# STP4, Sugar transport protein 4, Arabidopsis thaliana

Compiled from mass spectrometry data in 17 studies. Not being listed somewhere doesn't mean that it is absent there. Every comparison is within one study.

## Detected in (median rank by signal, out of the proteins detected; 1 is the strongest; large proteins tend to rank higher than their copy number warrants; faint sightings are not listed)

* whole plant — rank 2200 of 4600 (1 study)
* seedling — rank 2300 of 4900 (3 studies, 2000 to 2900)
* root — rank 2900 of 6600 (5 studies, 1600 to 3500)
* shoot — rank 3300 of 6100 (2 studies, 3000 to 3600)
* seed — rank 4700 of 7800 (1 study)

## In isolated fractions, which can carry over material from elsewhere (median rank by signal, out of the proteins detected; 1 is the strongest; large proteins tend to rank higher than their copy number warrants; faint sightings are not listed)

* cultured cells, clathrin-coated vesicles — rank 190 of 3400 (1 study)
* root, plasma membrane — rank 290 of 4800 (1 study)
* inflorescence, nuclei-enriched extract — rank 840 of 3200 (1 study)
* seed, polysomes — rank 1300 of 5300 (1 study)

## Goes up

* pNHP1 line vs wild type [leaves of 28-day-old Arabidopsis thaliana plants]: 3.2-fold (n=3)
* pNHP2 line vs wild type [leaves of 28-day-old Arabidopsis thaliana plants]: 1.9-fold (n=3)
* 10 mM KNO3 vs 1 mM KNO3, in Col-0 wild type [roots of 11-day-old Arabidopsis thaliana seedlings]: 2-fold (n=4)
* 10 mM KNO3 vs 1 mM KNO3, in anac mutant [roots of 11-day-old Arabidopsis thaliana seedlings]: 2.1-fold (n=3)
* carbon starvation vs control with carbon, in atg5 knockout [Arabidopsis thaliana plants]: 2.9-fold (n=4)

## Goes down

* imbibed (48 h) vs after-ripened seeds, monosomal fraction [seeds of Arabidopsis thaliana accession Cvi-0]: quantified only in Cvi AR mono (n=3)
* Cvi-0 vs Col-0, imbibed seeds, polysomal fraction [seeds of Arabidopsis thaliana accession Cvi-0 vs seeds of Arabidopsis thaliana accession Col-0]: 2.3-fold (n=3)

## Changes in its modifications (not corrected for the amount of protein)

* K512 ubiquitination (K-ε-GG) (Q39228): dexamethasone (10 µM, 6 h, VND7 induction) vs mock, in VND7-VP16-GR line [10-day-old Arabidopsis thaliana seedlings]: 1.7-fold lower (n=4)